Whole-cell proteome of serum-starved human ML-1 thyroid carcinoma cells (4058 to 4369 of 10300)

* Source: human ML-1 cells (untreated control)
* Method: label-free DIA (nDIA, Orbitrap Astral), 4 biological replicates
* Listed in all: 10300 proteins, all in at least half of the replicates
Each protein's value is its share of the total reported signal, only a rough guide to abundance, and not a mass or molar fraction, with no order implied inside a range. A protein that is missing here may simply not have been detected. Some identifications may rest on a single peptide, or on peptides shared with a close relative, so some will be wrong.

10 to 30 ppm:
Gene name	Description
AAR2	Protein AAR2 homolog
ABCB6	ATP-binding cassette sub-family B member 6
ABRAXAS2	BRISC complex subunit Abraxas 2
ACAP2	Arf-GAP with coiled-coil, ANK repeat and PH domain-containing protein 2
ACYP2	Acylphosphatase-2
AFF4	AF4/FMR2 family member 4
AFG2B	ATPase family gene 2 protein homolog B
AGO2	Protein argonaute-2
AHRR	Aryl hydrocarbon receptor repressor
AKAP1	A-kinase anchor protein 1, mitochondrial
AKAP8	A-kinase anchor protein 8
AKT2	RAC-beta serine/threonine-protein kinase
ANAPC2	Anaphase-promoting complex subunit 2
AP1G2	AP-1 complex subunit gamma-like 2
ARAF	Serine/threonine-protein kinase A-Raf
ARFIP2	Arfaptin-2
ARMC6	Armadillo repeat-containing protein 6
ASPSCR1	Tether containing UBX domain for GLUT4
ATAD2B	ATPase family AAA domain-containing protein 2B
ATM	Serine-protein kinase ATM
ATP6V1D	V-type proton ATPase subunit D
ATRAID	All-trans retinoic acid-induced differentiation factor
ATXN3	Ataxin-3
AVEN	Cell death regulator Aven
B3GAT3	Galactosylgalactosylxylosylprotein 3-beta-glucuronosyltransferase 3
B4GALT7	Beta-1,4-galactosyltransferase 7
BAG5	BAG family molecular chaperone regulator 5
BAZ2A	Bromodomain adjacent to zinc finger domain protein 2A
BCAR1	Breast cancer anti-estrogen resistance protein 1
BICD1	Protein bicaudal D homolog 1
BICD2	Protein bicaudal D homolog 2
BNIP2	BCL2/adenovirus E1B 19 kDa protein-interacting protein 2
BORCS5	BLOC-1-related complex subunit 5
BPGM	Bisphosphoglycerate mutase
BRAT1	Integrator complex assembly factor BRAT1
BSDC1	BSD domain-containing protein 1
CBL	E3 ubiquitin-protein ligase CBL
CC2D1B	Coiled-coil and C2 domain-containing protein 1B
CCDC12	Coiled-coil domain-containing protein 12
CCDC86	Coiled-coil domain-containing protein 86
CCDC9	Coiled-coil domain-containing protein 9
CD70	CD70 antigen
CDC34	Ubiquitin-conjugating enzyme E2 R1
CDH24	Cadherin-24
CDH3	Cadherin-3
CDK4	Cyclin-dependent kinase 4
CHMP1B	Charged multivesicular body protein 1b
CIC	Protein capicua homolog
CLCNKB	Chloride channel protein ClC-Kb
CMTM4	CKLF-like MARVEL transmembrane domain-containing protein 4
CNOT11	CCR4-NOT transcription complex subunit 11
CNOT6	CCR4-NOT transcription complex subunit 6
CNTNAP1	Contactin-associated protein 1
COG1	Conserved oligomeric Golgi complex subunit 1
COG8	Conserved oligomeric Golgi complex subunit 8
COL18A1	Collagen alpha-1(XVIII) chain
COQ6	Ubiquinone biosynthesis monooxygenase COQ6, mitochondrial
COQ8A	Atypical kinase COQ8A, mitochondrial
CUTC	Copper homeostasis protein cutC homolog
CXorf38	Uncharacterized protein CXorf38
CYB5A	Cytochrome b5
CYBC1	Cytochrome b-245 chaperone 1
CYSTM1	Cysteine-rich and transmembrane domain-containing protein 1
DCUN1D5	DCN1-like protein 5
DERPC	Decreased expression in renal and prostate cancer protein
DHPS	Deoxyhypusine synthase
DHX37	Probable ATP-dependent RNA helicase DHX37
DIAPH2	Protein diaphanous homolog 2
DLGAP4	Disks large-associated protein 4
DMAP1	DNA methyltransferase 1-associated protein 1
DNAAF10	Dynein axonemal assembly factor 10
DNAH7	Dynein axonemal heavy chain 7
DOCK6	Dedicator of cytokinesis protein 6
DPYD	Dihydropyrimidine dehydrogenase [NADP(+)]
EEFSEC	Selenocysteine-specific elongation factor
EFR3A	Protein EFR3 homolog A
EHBP1L1	EH domain-binding protein 1-like protein 1
EIF2D	Eukaryotic translation initiation factor 2D
ERAL1	GTPase Era, mitochondrial
ERLEC1	Endoplasmic reticulum lectin 1
EXOC6	Exocyst complex component 6
F3	Tissue factor
FAM241B	Protein FAM241B
FDFT1	Squalene synthase
FEZ2	Fasciculation and elongation protein zeta-2
FLYWCH1	FLYWCH-type zinc finger-containing protein 1
FOXK2	Forkhead box protein K2
FYTTD1	UAP56-interacting factor
GAK	Cyclin-G-associated kinase
GATB	Glutamyl-tRNA(Gln) amidotransferase subunit B, mitochondrial
GBP3	Guanylate-binding protein 3
GDAP2	Ganglioside-induced differentiation-associated protein 2
GEMIN8	Gem-associated protein 8
GMPR	GMP reductase 1
GNB1L	Guanine nucleotide-binding protein subunit beta-like protein 1
GPC6	Glypican-6
GTF2H2	General transcription factor IIH subunit 2
GUF1	Translation factor GUF1, mitochondrial
H6PD	GDH/6PGL endoplasmic bifunctional protein
HAX1	HCLS1-associated protein X-1
HELLS	Lymphoid-specific helicase
HEXIM1	Protein HEXIM1
HIGD1A	HIG1 domain family member 1A, mitochondrial
HIP1R	Huntingtin-interacting protein 1-related protein
HMBS	Porphobilinogen deaminase
HMGA2	High mobility group protein HMGI-C
HMMR	Hyaluronan mediated motility receptor
HSCB	Iron-sulfur cluster co-chaperone protein HscB
HYCC1	Hyccin
IFITM2	Interferon-induced transmembrane protein 2
IGSF8	Immunoglobulin superfamily member 8
INTS10	Integrator complex subunit 10
INTS14	Integrator complex subunit 14
IPO11	Importin-11
IPO13	Importin-13
IQGAP2	Ras GTPase-activating-like protein IQGAP2
IRF9	Interferon regulatory factor 9
ITPK1	Inositol-tetrakisphosphate 1-kinase
ITPR1	Inositol 1,4,5-trisphosphate-gated calcium channel ITPR1
ITPR2	Inositol 1,4,5-trisphosphate-gated calcium channel ITPR2
JAGN1	Protein jagunal homolog 1
KANK2	KN motif and ankyrin repeat domain-containing protein 2
KDELR3	ER lumen protein-retaining receptor 3
KIF4A	Chromosome-associated kinesin KIF4A
KRT80	Keratin, type II cytoskeletal 80
LBH	Protein LBH
LLGL1	Lethal(2) giant larvae protein homolog 1
LPGAT1	Acyl-CoA:lysophosphatidylglycerol acyltransferase 1
MACROD1	ADP-ribose glycohydrolase MACROD1
MAP2K6	Dual specificity mitogen-activated protein kinase kinase 6
MBD2	Methyl-CpG-binding domain protein 2
MBLAC2	Acyl-coenzyme A thioesterase MBLAC2
MECR	Enoyl-[acyl-carrier-protein] reductase, mitochondrial
MED23	Mediator of RNA polymerase II transcription subunit 23
MICAL3	[F-actin]-monooxygenase MICAL3
MICALL1	MICAL-like protein 1
MOB1A	MOB kinase activator 1A
MOB2	MOB kinase activator 2
MPC2	Mitochondrial pyruvate carrier 2
MPRIP	Myosin phosphatase Rho-interacting protein
MROH1	Maestro heat-like repeat-containing protein family member 1
MRPL55	Large ribosomal subunit protein mL55
MRPS14	Small ribosomal subunit protein uS14m
MSH3	DNA mismatch repair protein Msh3
MTIF2	Translation initiation factor IF-2, mitochondrial
MTR	Methionine synthase
MVB12A	Multivesicular body subunit 12A
MZT2B	Mitotic-spindle organizing protein 2B
NAA40	N-alpha-acetyltransferase 40
NABP1	SOSS complex subunit B2
NCAM1	Neural cell adhesion molecule 1
NDE1	Nuclear distribution protein nudE homolog 1
NDUFAF5	Arginine-hydroxylase NDUFAF5, mitochondrial
NFATC2IP	NFATC2-interacting protein
NGDN	Neuroguidin
NKIRAS2	NF-kappa-B inhibitor-interacting Ras-like protein 2
NME7	Nucleoside diphosphate kinase homolog 7
NPEPL1	Probable aminopeptidase NPEPL1
NT5C3B	7-methylguanosine phosphate-specific 5'-nucleotidase
OS9	Protein OS-9
OXSM	3-oxoacyl-[acyl-carrier-protein] synthase, mitochondrial
P2RX1	P2X purinoceptor 1
PAK4	Serine/threonine-protein kinase PAK 4
PALM	Paralemmin-1
PCOLCE	Procollagen C-endopeptidase enhancer 1
PCSK5	Proprotein convertase subtilisin/kexin type 5
PDE6D	Retinal rod rhodopsin-sensitive cGMP 3',5'-cyclic phosphodiesterase subunit delta
PDK1	[Pyruvate dehydrogenase (acetyl-transferring)] kinase isozyme 1, mitochondrial
PFKFB2	6-phosphofructo-2-kinase/fructose-2,6-bisphosphatase 2
PHKB	Phosphorylase b kinase regulatory subunit beta
PHPT1	14 kDa phosphohistidine phosphatase
PIGG	GPI ethanolamine phosphate transferase 2, catalytic subunit
PLCD3	1-phosphatidylinositol 4,5-bisphosphate phosphodiesterase delta-3
PLEKHA5	Pleckstrin homology domain-containing family A member 5
PLEKHM2	Pleckstrin homology domain-containing family M member 2
PLEKHO2	Pleckstrin homology domain-containing family O member 2
PLK1	Serine/threonine-protein kinase PLK1
POLR2J2	DNA-directed RNA polymerase II subunit RPB11-b1
POU2F1	POU domain, class 2, transcription factor 1
PPFIA1	Liprin-alpha-1
PPIL2	RING-type E3 ubiquitin-protein ligase PPIL2
PPL	Periplakin
PPOX	Protoporphyrinogen oxidase
PPP1R2	Protein phosphatase inhibitor 2
PPP2R2D	Serine/threonine-protein phosphatase 2A 55 kDa regulatory subunit B delta isoform
PRAG1	Inactive tyrosine-protein kinase PRAG1
PRCC	Proline-rich protein PRCC
PRKCD	Protein kinase C delta type
PRRC2B	Protein PRRC2B
PRXL2B	Prostamide/prostaglandin F synthase
PTGES	Prostaglandin E synthase
PTGFRN	Prostaglandin F2 receptor negative regulator
PTGS1	Prostaglandin G/H synthase 1
PTPRF	Receptor-type tyrosine-protein phosphatase F
QSOX1	Sulfhydryl oxidase 1
RAB12	Ras-related protein Rab-12
RAB24	Ras-related protein Rab-24
RAB27B	Ras-related protein Rab-27B
RAB29	Ras-related protein Rab-7L1
RAB4B	Ras-related protein Rab-4B
RAB8B	Ras-related protein Rab-8B
RABEPK	Rab9 effector protein with kelch motifs
RABGEF1	Rab5 GDP/GTP exchange factor
RALGAPB	Ral GTPase-activating protein subunit beta
RANBP6	Ran-binding protein 6
RASAL1	RasGAP-activating-like protein 1
RBM26	RNA-binding protein 26
RBM33	RNA-binding protein 33
REEP3	Receptor expression-enhancing protein 3
REXO4	RNA exonuclease 4
RGS10	Regulator of G-protein signaling 10
RHOB	Rho-related GTP-binding protein RhoB
RIMOC1	RAB7A-interacting MON1-CCZ1 complex subunit 1
RING1	E3 ubiquitin-protein ligase RING1
RMDN2	Regulator of microtubule dynamics protein 2
RMND1	Required for meiotic nuclear division protein 1 homolog
RNF114	E3 ubiquitin-protein ligase RNF114
RPF1	Ribosome production factor 1
RPP38	Ribonuclease P protein subunit p38
RPP40	Ribonuclease P protein subunit p40
RPS6KA2	Ribosomal protein S6 kinase alpha-2
RSF1	Remodeling and spacing factor 1
RSRC1	Serine/Arginine-related protein 53
RTN4IP1	NAD(P)H oxidoreductase RTN4IP1, mitochondrial
RUFY2	RUN and FYVE domain-containing protein 2
S100P	Protein S100-P
SAP130	Histone deacetylase complex subunit SAP130
SCAMP4	Secretory carrier-associated membrane protein 4
SCFD2	Sec1 family domain-containing protein 2
SDF2	Stromal cell-derived factor 2
SELENOO	Protein adenylyltransferase SelO, mitochondrial
SELENOT	Thioredoxin reductase-like selenoprotein T
SEPHS2	Selenide, water dikinase 2
SERPINE1	Plasminogen activator inhibitor 1
SFSWAP	Splicing factor, suppressor of white-apricot homolog
SHROOM3	Protein Shroom3
SIPA1L3	Signal-induced proliferation-associated 1-like protein 3
SIRT3	NAD-dependent protein deacetylase sirtuin-3, mitochondrial
SLC12A7	Solute carrier family 12 member 7
SLC25A17	Peroxisomal membrane protein PMP34
SLC25A32	Solute carrier family 25 member 32
SLC33A1	Acetyl-coenzyme A transporter 1
SLC39A10	Zinc transporter ZIP10
SMAD2	Mothers against decapentaplegic homolog 2
SMAD3	Mothers against decapentaplegic homolog 3
SMAP1	Stromal membrane-associated protein 1
SMARCA2	SWI/SNF-related matrix-associated actin-dependent regulator of chromatin subfamily A member 2
SMARCD1	SWI/SNF-related matrix-associated actin-dependent regulator of chromatin subfamily D member 1
SMG1	Serine/threonine-protein kinase SMG1
SMG8	Nonsense-mediated mRNA decay factor SMG8
SMPDL3B	Acid sphingomyelinase-like phosphodiesterase 3b
SNRNP27	U4/U6.U5 small nuclear ribonucleoprotein 27 kDa protein
SNX18	Sorting nexin-18
SOS1	Son of sevenless homolog 1
SPOUT1	28S rRNA (uridine-N(3))-methyltransferase
SRBD1	S1 RNA-binding domain-containing protein 1
SRFBP1	Serum response factor-binding protein 1
SRGAP2	SLIT-ROBO Rho GTPase-activating protein 2
SSBP3	Single-stranded DNA-binding protein 3
STAT5A	Signal transducer and activator of transcription 5A
STK17A	Serine/threonine-protein kinase 17A
STON1	Stonin-1
STRN	Striatin
SURF2	Surfeit locus protein 2
SYNE3	Nesprin-3
SZRD1	SUZ RNA-binding domain-containing
TACC2	Transforming acidic coiled-coil-containing protein 2
TANC1	Protein TANC1
TAOK3	Serine/threonine-protein kinase TAO3
TBC1D10A	TBC1 domain family member 10A
TBC1D17	TBC1 domain family member 17
TBC1D2	TBC1 domain family member 2A
TG	Thyroglobulin
TGFB1I1	Transforming growth factor beta-1-induced transcript 1 protein
THADA	tRNA (32-2'-O)-methyltransferase regulator THADA
TMEM11	Transmembrane protein 11, mitochondrial
TMEM160	Transmembrane protein 160
TMT1B	Thiol S-methyltransferase TMT1B
TPO	Thyroid peroxidase
TRAPPC2L	Trafficking protein particle complex subunit 2-like protein
TRAPPC5	Trafficking protein particle complex subunit 5
TRIM4	E3 ubiquitin-protein ligase TRIM4
TRPC5	Short transient receptor potential channel 5
TSC22D4	TSC22 domain family protein 4
UBAC2	Ubiquitin-associated domain-containing protein 2
UBE2G2	Ubiquitin-conjugating enzyme E2 G2
UBE2R2	Ubiquitin-conjugating enzyme E2 R2
ULBP2	UL16-binding protein 2
USP47	Ubiquitin carboxyl-terminal hydrolase 47
UTP14C	U3 small nucleolar RNA-associated protein 14 homolog C
UTP3	Something about silencing protein 10
VASN	Vasorin
VIPAS39	Spermatogenesis-defective protein 39 homolog
VPS39	Vam6/Vps39-like protein
VPS53	Vacuolar protein sorting-associated protein 53 homolog
VRK2	Serine/threonine-protein kinase VRK2
WAPL	Wings apart-like protein homolog
WDR6	tRNA (34-2'-O)-methyltransferase regulator WDR6
WDR70	WD repeat-containing protein 70
WDR91	WD repeat-containing protein 91
WIZ	Protein Wiz
WLS	Protein wntless homolog
WRNIP1	ATPase WRNIP1
WTAP	Pre-mRNA-splicing regulator WTAP
XAB2	Pre-mRNA-splicing factor SYF1
XIAP	E3 ubiquitin-protein ligase XIAP
XPO4	Exportin-4
XPO6	Exportin-6
ZNF592	Zinc finger protein 592
ZNF593	Zinc finger protein 593
ZNF622	Cytoplasmic 60S subunit biogenesis factor ZNF622
ZNF706	Zinc finger protein 706